## Chaperone protein HtpG (htpG) in Streptomyces coelicolor [P58481]

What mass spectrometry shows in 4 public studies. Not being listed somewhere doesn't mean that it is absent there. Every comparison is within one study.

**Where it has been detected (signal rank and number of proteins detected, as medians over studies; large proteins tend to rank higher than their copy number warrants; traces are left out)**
• cultured cells; rank 210 of 1900 (4 studies, 65 to 470)

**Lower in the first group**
• Streptomyces coelicolor colonies grown on SFM agar | strain 2H1A vs wild type | 6x (n=3)
• Streptomyces coelicolor colonies grown on SFM agar | strain 2H1I vs wild type | 5.2x (n=3)
• Streptomyces coelicolor colonies grown on SFM agar | strain 8H1B vs wild type | 7.4x (n=3)
• Streptomyces coelicolor colonies grown on SFM agar | strain 9H1A vs wild type | 7.9x (n=3)
• Streptomyces coelicolor colonies grown on SFM agar | strain 9H1B vs wild type | 6x (n=3)